Title: Otor, Otoraplin in Mus musculus [Q9JIE3]

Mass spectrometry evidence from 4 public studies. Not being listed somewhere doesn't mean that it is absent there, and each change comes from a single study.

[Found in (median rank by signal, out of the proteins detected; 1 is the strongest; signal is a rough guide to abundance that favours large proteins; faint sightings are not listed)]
• cochlea  rank 440 of 1500 (1 study)
• cerebrospinal fluid  rank 1200 of 2100 (2 studies)

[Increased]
• cochleae of male BALB/c mice vs cochleae of adult male BALB/c mice; neonatal vs normal-hearing adult: 7.4-fold (n=3)
• 24 h urine collections from adult LRP2(fl/fl);apoE-Cre mice; proximal tubule megalin deletion vs Cre-negative control, before cardiac arrest and CPR: 11-fold (n=2)